## Homo sapiens CUL1 – Cullin-1 (entries 1 to 286 of 859)

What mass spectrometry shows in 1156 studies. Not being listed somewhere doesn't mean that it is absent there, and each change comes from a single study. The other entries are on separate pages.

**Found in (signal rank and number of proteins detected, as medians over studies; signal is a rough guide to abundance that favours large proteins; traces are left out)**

- HEL cells | no. 110 of 5500 (1 study)
- cervical squamous cell carcinoma cells | no. 180 of 6300 (1 study)
- ovarian clear cell carcinoma cells | no. 280 of 6100 (1 study)
- GSC456 glioblastoma stem cells | no. 330 of 7000 (1 study)
- osteosarcoma cells | no. 360 of 7100 (1 study)
- MEL202 R625G-DEG cells | no. 400 of 7900 (1 study)
- THP-1 macrophages (Homo sapiens with Vaccinia virus) | no. 400 of 7200 (1 study)
- osteoblasts | no. 400 of 7100 (1 study)
- embryoid bodies | no. 420 of 7200 (1 study)
- U1 cells (Homo sapiens with Human immunodeficiency virus 1) | no. 440 of 6400 (1 study)
- MCF7 and T47D cells | no. 480 of 7400 (1 study)
- mammary epithelial and breast cancer cell lines | no. 370 of 4300 (1 study)
- GP2d cells | no. 440 of 6200 (1 study)
- giant cell tumor of bone cells | no. 480 of 7000 (1 study)
- stem cell-derived cerebral organoids | no. 430 of 5600 (1 study)
- KM12L4a cells | no. 430 of 5600 (1 study)
- NCI-H1568 cells | no. 500 of 7200 (1 study)
- OCI-Ly1 cells | no. 540 of 7900 (1 study)
- NCI-H929 cells | no. 560 of 8500 (1 study)
- NALM-6 cells | no. 560 of 8100 (1 study)
- pleura | no. 470 of 5500 (1 study)
- MDA-MB-231-LM2 cells | no. 490 of 5600 (1 study)
- blood | no. 390 of 3400 (1 study)
- 1BR3-hTERT cells | no. 580 of 7400 (1 study)
- iPSC-derived neural cells | no. 630 of 8300 (1 study)
- TEX cells | no. 580 of 6800 (1 study)
- iPSC-derived neuronal cells | no. 640 of 7600 (1 study)
- oocytes | no. 330 of 1900 (1 study)
- KCNR cells | no. 720 of 8700 (1 study)
- A549-hACE2 cells (Homo sapiens with Severe acute respiratory syndrome coronavirus 2) | no. 630 of 6700 (1 study)
- JJN-3 cells | no. 720 of 8400 (1 study)
- A549-hACE2 cells | no. 640 of 6700 (1 study)
- HCCLM3 cells | no. 610 of 5800 (1 study)
- fibroblasts (Homo sapiens with human cytomegalovirus) | no. 660 of 6600 (1 study)
- SNU-C5 cells (Homo sapiens with Escherichia coli) | no. 780 of 9100 (1 study)
- MAST109 cells | no. 770 of 8700 (1 study)
- Mast97 cells | no. 780 of 8700 (1 study)
- A549 cells (Homo sapiens with Simian adenovirus Y25 with Severe acute respiratory syndrome coronavirus 2) | no. 680 of 6400 (1 study)
- SNU-C5 cells | no. 760 of 8000 (1 study)
- 293T cells (Homo sapiens with Severe acute respiratory syndrome coronavirus 2) | no. 740 of 7600 (1 study)
- low-grade serous ovarian cancer cells | no. 500 of 3400 (1 study)
- urothelial cells (Homo sapiens with BK polyomavirus) | no. 750 of 7500 (1 study)
- fibroblasts (Homo sapiens with Human betaherpesvirus 5) | no. 720 of 6900 (1 study)
- foreskin fibroblasts | no. 740 of 7200 (1 study)
- urothelial cells | no. 770 of 7500 (1 study)
- HaCaT cells (Homo sapiens with Human alphaherpesvirus 1) | no. 690 of 5800 (1 study)
- mesangial cells | no. 770 of 6800 (1 study)
- 1321N1 cells | no. 970 of 11000 (1 study)
- Ewing sarcoma xenograft tumors (Homo sapiens with Mus musculus) | no. 700 of 5600 (1 study)
- renal proximal tubular epithelial cells (Homo sapiens with BK polyomavirus) | no. 830 of 7500 (1 study)
- LM2 cells | no. 840 of 7400 (1 study)
- MRC-5 cells (Homo sapiens with Simian adenovirus Y25 with Severe acute respiratory syndrome coronavirus 2) | no. 760 of 5900 (1 study)
- kidney tubular epithelial cells | no. 950 of 9200 (1 study)
- SW1463 cells | no. 920 of 8600 (1 study)
- renal proximal tubular epithelial cells | no. 860 of 7500 (1 study)
- imBMEP-A cells | no. 600 of 3500 (1 study)
- H1944 cells | no. 520 of 2700 (1 study)
- white matter | no. 850 of 6900 (1 study)
- embryonic stem cells | no. 890 of 7200 (5 studies, 460 to 1900)
- RKO cells | no. 760 of 5200 (9 studies, middle half 710 to 930)
- 293T cells | no. 780 of 5400 (2 studies, 770 to 780)
- bone marrow mesenchymal progenitor cells | no. 620 of 3500 (1 study)
- SW1990 cells | no. 890 of 7000 (1 study)
- Ewing sarcoma cells | no. 910 of 7300 (1 study)
- D283 Med cells | no. 1000 of 9600 (1 study)
- cultured cancer cells | no. 990 of 8300 (1 study)
- naive pluripotent stem cells | no. 710 of 4300 (1 study)
- HK-2 cells (Homo sapiens with Severe acute respiratory syndrome coronavirus 2) | no. 710 of 4300 (1 study)
- germinal vesicle oocytes | no. 840 of 6000 (1 study)
- Merkel cell carcinoma xenograft tumor (Homo sapiens with Mus musculus) | no. 1100 of 11000 (1 study)
- iPSC-derived retinal pigment epithelium | no. 950 of 7600 (1 study)
- HFFF-TERT fibroblasts (Homo sapiens with Vaccinia virus) | no. 920 of 6900 (2 studies, 890 to 950)
- UM-UC-3 cells | no. 720 of 4100 (2 studies, 700 to 740)
- HFFF-TERT fibroblasts | no. 930 of 6900 (2 studies, 880 to 970)
- metastatic pancreatic ductal adenocarcinoma tumor | no. 930 of 7000 (1 study)
- 92-1 cells | no. 610 of 2900 (1 study)
- BxPC-3 cells | no. 660 of 3400 (2 studies, 650 to 660)
- A549 cells (Homo sapiens with Human adenovirus C serotype 5) | no. 870 of 5600 (1 study)
- HFFF-TERT fibroblasts (Homo sapiens with Human betaherpesvirus 5) | no. 970 of 7000 (2 studies, 670 to 1300)
- WM239A cells | no. 990 of 7200 (1 study)
- BT-549 cells | no. 980 of 7000 (3 studies, 780 to 1800)
- HFFF2 cells (Homo sapiens with Human betaherpesvirus 5) | no. 970 of 6800 (1 study)
- SaOS-2 cells | no. 990 of 7000 (1 study)
- SW480 and SW620 cells | no. 720 of 3700 (1 study)
- MIA PaCa-2 cells | no. 920 of 6100 (9 studies, middle half 840 to 1500)
- RC-K8 cells | no. 1100 of 7800 (1 study)
- TIG-3 cells | no. 990 of 6700 (1 study)
- UPMM2 cells | no. 660 of 3000 (1 study)
- BeWo b30 cells | no. 780 of 4000 (1 study)
- A549-ACE2 cells | no. 930 of 5700 (3 studies, 600 to 2200)
- NCI-H23 cells | no. 910 of 5400 (2 studies, 800 to 1000)
- QH cells | no. 740 of 3500 (1 study)
- 2-cell embryo | no. 960 of 6100 (1 study)
- A549-ACE2 cells (Homo sapiens with Severe acute respiratory syndrome coronavirus 2) | no. 940 of 5700 (3 studies, 580 to 2100)
- A-498 cells | no. 910 of 5300 (2 studies, 650 to 1200)
- MDA-MB-468 cells | no. 940 of 5600 (5 studies, 700 to 1300)
- LS1034 cells | no. 1100 of 7900 (1 study)
- KMS-34 cells | no. 870 of 4700 (1 study)
- bladder cancer cell lines | no. 890 of 4900 (1 study)
- red blood cells | no. 370 of 840 (3 studies, 300 to 440)
- HFFF-TERT fibroblasts (Homo sapiens with human cytomegalovirus) | no. 980 of 5800 (1 study)
- Huh7 cells (Homo sapiens with SARS coronavirus) | no. 1000 of 6500 (1 study)
- ES-2 cells | no. 900 of 4800 (1 study)
- prefrontal cortex | no. 920 of 5100 (2 studies, 800 to 1000)
- lymphoma cell lines | no. 1200 of 9100 (1 study)
- SU.86.86 cells | no. 1200 of 7900 (1 study)
- UPMM3 cells | no. 740 of 3200 (1 study)
- TT cells | no. 1200 of 8100 (1 study)
- RS4;11 cells | no. 1000 of 5800 (1 study)
- UT-7 cells | no. 1000 of 5900 (1 study)
- SK-MEL-28 cells | no. 1100 of 7000 (2 studies, 940 to 1300)
- MRC-5 cells | no. 910 of 4700 (2 studies, 750 to 1100)
- SK-BR-3 cells | no. 1000 of 5600 (3 studies, 470 to 2800)
- iPS cells | no. 780 of 3400 (5 studies, 710 to 1800)
- OCI-AML5 cells | no. 1000 of 5900 (1 study)
- Huh7 cells (Homo sapiens with MERS coronavirus) | no. 1100 of 6900 (1 study)
- SCC13 cells | no. 900 of 4400 (1 study)
- synovial membrane | no. 1100 of 7000 (1 study)
- Hs 578T cells | no. 1000 of 5600 (2 studies, 990 to 1100)
- mammary xenograft tumor (Homo sapiens with Mus musculus) | no. 1200 of 8100 (1 study)
- endothelial cells | no. 900 of 4300 (1 study)
- KYSE-270 cells | no. 1200 of 8300 (1 study)
- pancreatic tumor | no. 1200 of 8200 (2 studies, 660 to 1800)
- A673 cells | no. 1100 of 5900 (2 studies, 490 to 1600)
- A549 cells (Homo sapiens with Influenza A virus) | no. 1200 of 7100 (4 studies, 1000 to 2000)
- hTERT RPE-1 cells | no. 1200 of 7100 (3 studies, 1100 to 2400)
- SH-SY5Y cells | no. 1200 of 7100 (15 studies, middle half 710 to 1800)
- Ramos cells | no. 940 of 4500 (5 studies, 820 to 1900)
- SNU-423 cells | no. 1100 of 6600 (1 study)
- HEK293 Flp-In cells | no. 1300 of 8400 (1 study)
- NLF cells | no. 850 of 3600 (1 study)
- iPSC-derived microglia | no. 1200 of 6700 (2 studies, 430 to 1900)
- THP-1 cells (Homo sapiens with Semliki Forest virus) | no. 1000 of 4900 (1 study)
- DAOY cells | no. 1100 of 5900 (2 studies, 950 to 1300)
- iPSC-derived astrocytes (Homo sapiens with JC polyomavirus) | no. 1300 of 7600 (1 study)
- JeKo-1 cells | no. 1100 of 5500 (1 study)
- cortical organoids | no. 1000 of 4900 (4 studies, 720 to 1600)
- bone marrow mesenchymal stem cells | no. 1100 of 5500 (2 studies, 430 to 1700)
- SUM159PT cells | no. 1100 of 5600 (5 studies, 450 to 1400)
- COR-L24 cells | no. 1400 of 8500 (1 study)
- CD34+ hematopoietic stem/progenitor cells | no. 1200 of 7000 (1 study)
- proximal tubular epithelial cells | no. 1200 of 6400 (1 study)
- retinal pigment epithelium | no. 1200 of 7100 (1 study)
- lentoid bodies | no. 1400 of 8700 (1 study)
- LNCaP AI cells | no. 1200 of 6700 (1 study)
- BLM cells | no. 1300 of 7700 (1 study)
- PL-21 cells | no. 1100 of 5700 (1 study)
- SIG-M5 cells | no. 1100 of 5800 (1 study)
- KBM-7 cells | no. 1300 of 7500 (1 study)
- HFFF2 cells | no. 1200 of 6700 (1 study)
- HEL92.1.7 cells | no. 1100 of 5800 (1 study)
- NB1 cells | no. 1400 of 8300 (2 studies, 700 to 2100)
- IGROV1 cells | no. 1100 of 5200 (1 study)
- GAMG cells | no. 1300 of 7000 (2 studies, 1000 to 1500)
- iPSC-derived cardiac cells | no. 1300 of 6800 (1 study)
- A549 cells (Homo sapiens with Influenza B virus) | no. 1100 of 5300 (1 study)
- placenta barrier model | no. 1300 of 7000 (1 study)
- T24 cells | no. 1200 of 5700 (3 studies, 830 to 2600)
- MD55A3 cells | no. 1400 of 7700 (1 study)
- SW480 cells | no. 1300 of 6700 (8 studies, middle half 760 to 1900)
- midbrain organoids | no. 1200 of 6300 (1 study)
- Huh1 cells | no. 1200 of 5900 (2 studies, 570 to 1800)
- induced pluripotent stem cells | no. 1300 of 7300 (18 studies, middle half 860 to 1600)
- OVSAHO cells | no. 1100 of 5000 (1 study)
- lymphoblastoid cells | no. 940 of 3600 (2 studies, 690 to 1200)
- cultured breast cell line | no. 1300 of 6900 (1 study)
- LS180 cells | no. 1600 of 11000 (1 study)
- tumor pericytes | no. 1200 of 5600 (1 study)
- cancer cell lines | no. 1300 of 6900 (2 studies, 880 to 1800)
- NCI-H1975 cells | no. 1200 of 5500 (2 studies, 980 to 1400)
- ARPE-19 cells | no. 1300 of 6600 (2 studies, 810 to 1800)
- Panc 10.05 cells | no. 1200 of 5500 (1 study)
- H9 embryonic stem cells | no. 1100 of 4600 (1 study)
- hCMEC/D3 cells | no. 1200 of 5500 (2 studies, 440 to 2000)
- KURAMOCHI cells | no. 1200 of 5100 (1 study)
- MDA-MB-231 cells | no. 1200 of 4900 (29 studies, middle half 850 to 1600)
- organotypic epidermis | no. 1400 of 6700 (1 study)
- SEM cells | no. 1500 of 8100 (1 study)
- trophectoderm-like cells | no. 1500 of 8600 (1 study)
- HaCaT cells | no. 1300 of 5800 (5 studies, 600 to 2800)
- U937 cells | no. 1300 of 5800 (5 studies, 450 to 1700)
- medulloblastoma tumor | no. 1500 of 8300 (1 study)
- fibroblasts (Homo sapiens with Murine respirovirus) | no. 1400 of 7300 (1 study)
- SW620 cells | no. 1400 of 6500 (5 studies, 570 to 1700)
- SK-N-BE(2) cells | no. 1400 of 6600 (2 studies, 1200 to 1500)
- HL-60 cells | no. 1200 of 5400 (5 studies, 400 to 2400)
- kidney tubulointerstitium | no. 1400 of 6800 (1 study)
- Hep3B2.1-7 cells | no. 1400 of 6600 (1 study)
- HBEC3-KT cells | no. 1100 of 4600 (1 study)
- HT-29 cells | no. 1400 of 7100 (6 studies, 530 to 2500)
- premotor cortex | no. 1000 of 3700 (1 study)
- urothelial tumoroids | no. 1000 of 3800 (1 study)
- trophoblast stem cells | no. 1200 of 5200 (2 studies, 760 to 1700)
- 451Lu cells | no. 1100 of 4000 (1 study)
- iPSC-derived myoblasts | no. 1300 of 5700 (1 study)
- Flp-In 293 cells | no. 1500 of 7700 (1 study)
- SET-2 cells | no. 1300 of 5900 (1 study)
- cultured adipocytes | no. 1300 of 6000 (1 study)
- MNT-1 cells | no. 1300 of 5800 (2 studies, 1000 to 1600)
- pancreatic cancer cells | no. 1400 of 6300 (3 studies, 1200 to 2100)
- H4 cells | no. 1200 of 5100 (1 study)
- MM6 cells | no. 1300 of 5900 (1 study)
- testis | no. 1300 of 5700 (1 study)
- Panc-1 cells | no. 1300 of 5900 (7 studies, 240 to 2100)
- HEK293 cells | no. 1300 of 5900 (49 studies, middle half 1100 to 1800)
- NIH:OVCAR-3 cells | no. 1200 of 4900 (1 study)
- differentiated neural progenitor cells | no. 1300 of 5900 (1 study)
- HUVEC-CS cells | no. 1300 of 5900 (1 study)
- head and neck squamous cell carcinoma tumor | no. 1700 of 9200 (1 study)
- PANC-1 and stellate cell co-culture | no. 820 of 2200 (1 study)
- OV81.2 cells | no. 1500 of 7200 (1 study)
- SK-MEL-147 cells | no. 1600 of 8000 (1 study)
- SW48 cells | no. 1000 of 3400 (1 study)
- induced neurons | no. 1300 of 5900 (5 studies, 990 to 1900)
- PLB-985 cells | no. 1400 of 5900 (1 study)
- iPSC-derived cardioids | no. 1200 of 4600 (1 study)
- Mono-Mac-6 cells | no. 1400 of 6000 (1 study)
- kidney cortex | no. 1400 of 6200 (1 study)
- NT2-D1 cells | no. 1200 of 4800 (1 study)
- heart left ventricle | no. 1300 of 5500 (3 studies, 1300 to 2000)
- HEK293T cells | no. 1300 of 5300 (45 studies, middle half 1000 to 1800)
- Huh7 cells | no. 1500 of 7400 (9 studies, middle half 1300 to 2300)
- pancreatic duct-like organoids | no. 1300 of 5200 (2 studies, 970 to 1600)
- NCI-H838 cells | no. 1000 of 3100 (1 study)
- Caco-2 cells (Homo sapiens with Severe acute respiratory syndrome coronavirus 2) | no. 1300 of 5100 (4 studies, 840 to 2000)
- OVCAR-8 cells | no. 1400 of 6300 (2 studies, 930 to 1900)
- femoral artery | no. 1100 of 3600 (1 study)
- ME-1 cells | no. 1400 of 5800 (1 study)
- colorectal cancer organoids | no. 1400 of 6200 (3 studies, 1300 to 2200)
- HCT116 cells | no. 1300 of 5300 (33 studies, middle half 840 to 1800)
- U-87 MG cells | no. 1300 of 5200 (4 studies, 210 to 2200)
- ACHN cells | no. 1100 of 3400 (1 study)
- A375 cells | no. 1400 of 5900 (14 studies, middle half 930 to 1700)
- N/TERT keratinocytes | no. 1200 of 4700 (1 study)
- neural progenitor cells | no. 1500 of 6500 (4 studies, 960 to 1600)
- bone marrow reticulocytes | no. 760 of 1700 (1 study)
- Expi293F cells | no. 1100 of 3400 (1 study)
- hESC-derived organoids | no. 1600 of 7200 (1 study)
- U251 cells | no. 1400 of 5400 (3 studies, 890 to 1900)
- KM12SM cells | no. 1500 of 6700 (1 study)
- luminal progenitor cells | no. 1400 of 5800 (1 study)
- SD-1 cells | no. 1400 of 5700 (1 study)
- KG-1 cells | no. 1400 of 6000 (1 study)
- HPNE cells | no. 1300 of 4900 (1 study)
- K029A cells | no. 1500 of 6600 (1 study)
- HAP1 cells | no. 1600 of 7000 (12 studies, middle half 1100 to 1800)
- CHLA-266 cells | no. 980 of 2700 (1 study)
- SW1710 cells | no. 940 of 2500 (1 study)
- T-REx-293 cells | no. 1600 of 7100 (2 studies, 820 to 2300)
- NCI-H1650 cells | no. 1100 of 3300 (1 study)
- Kasumi-1 cells | no. 1300 of 4500 (3 studies, 860 to 1400)
- HT-1080 cells | no. 1300 of 5000 (5 studies, 1200 to 2200)
- CaOV3 cells | no. 1300 of 5000 (1 study)
- ML-2 cells | no. 1400 of 5800 (1 study)
- NB4 cells | no. 1300 of 4900 (2 studies, 1000 to 1700)
- THP-1 cells | no. 1400 of 5500 (14 studies, middle half 1000 to 1900)
- MOLM-13 cells | no. 1500 of 5800 (3 studies, 1300 to 2100)
- dermal microvascular endothelial cells | no. 1600 of 6700 (2 studies, 1500 to 1600)
- reticulocytes | no. 650 of 1200 (1 study)
- dorsolateral prefrontal cortex | no. 1000 of 2800 (1 study)
- A1847 cells | no. 1300 of 4400 (1 study)
- RPTEC/TERT1 cells | no. 1200 of 4000 (1 study)
- neuroblastoma cells | no. 1200 of 3800 (1 study)
- mesenchymal stem cells | no. 1500 of 6300 (3 studies, 910 to 1600)
- HepAD38 cells | no. 1300 of 4400 (1 study)
- Ishikawa cells | no. 1400 of 5400 (2 studies, 700 to 2200)
- medulloblastoma | no. 1700 of 7700 (2 studies, 1500 to 2000)
- Burkitt lymphoma tumor | no. 1400 of 4900 (1 study)
- T2 cells | no. 1400 of 4700 (1 study)
- thrombus | no. 690 of 1200 (1 study)
- skeletal muscle fibers | no. 980 of 2400 (5 studies, 710 to 1500)
- H460 cells | no. 1600 of 6500 (1 study)
- neurons | no. 1500 of 5800 (1 study)
- HPAC cells | no. 1600 of 6100 (1 study)
- KM12 cells | no. 1500 of 5500 (2 studies, 1100 to 1900)
- K562 cells | no. 1500 of 5900 (23 studies, middle half 850 to 1900)
- double-positive cells | no. 1500 of 5800 (1 study)
- umbilical vein endothelial cells | no. 1500 of 5600 (4 studies, 290 to 2200)
- Calu-3 cells (Homo sapiens with Severe acute respiratory syndrome coronavirus 2) | no. 1700 of 7400 (4 studies, 860 to 2800)
- skin-derived mast cells | no. 1300 of 4100 (1 study)
- HLE-B3 cells | no. 1400 of 4600 (1 study)
- Caki-2 cells | no. 1200 of 3300 (1 study)
- blood platelets | no. 1200 of 3700 (2 studies, 910 to 1500)
- AsPC-1 cells | no. 1500 of 5300 (2 studies, 1400 to 1600)
- breast | no. 1500 of 5900 (3 studies, 1500 to 4200)
- left atrium | no. 1500 of 5300 (1 study)